# PF3D7_0626500 (Uncharacterized protein), Plasmodium falciparum [C6KTA1]

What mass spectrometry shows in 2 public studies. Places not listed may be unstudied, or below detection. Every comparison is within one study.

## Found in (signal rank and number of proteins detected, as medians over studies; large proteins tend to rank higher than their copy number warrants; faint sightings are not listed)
* stage V gametocytes — rank 1000 of 2300 (1 study)
* cultured cells — rank 2300 of 4100 (1 study)
* gametocytes — rank 2700 of 4300 (1 study)

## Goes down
* GID2 knockout vs wild type [Plasmodium falciparum parasites in cultured human red blood cells, whole cell lysate]: 2.3× (n=5)
* DPL deletion vs wild type, day 6 [Plasmodium falciparum IGP2 gametocytes in cultured human red blood cells]: 4.7× (n=4)
* DPL deletion vs wild type, day 9 [Plasmodium falciparum IGP2 gametocytes in cultured human red blood cells]: 4.6× (n=4)
* DPL deletion vs wild type, day 12 [Plasmodium falciparum IGP2 gametocytes in cultured human red blood cells]: 5.7× (n=4)